## Phosphomannomutase 2 (PMM2) in Macaca fascicularis

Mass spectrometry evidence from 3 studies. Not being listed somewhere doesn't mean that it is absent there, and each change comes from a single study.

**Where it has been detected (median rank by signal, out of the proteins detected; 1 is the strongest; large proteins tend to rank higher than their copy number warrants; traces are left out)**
* liver [no. 1200 of 4300 (1 study)]
* spinal cord [no. 2000 of 5200 (1 study)]
* cerebral cortex [no. 2100 of 5300 (1 study)]

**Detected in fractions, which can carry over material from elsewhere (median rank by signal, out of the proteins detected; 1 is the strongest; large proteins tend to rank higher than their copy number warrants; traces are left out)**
* cerebral cortex, synaptosomes [no. 1300 of 7900 (1 study)]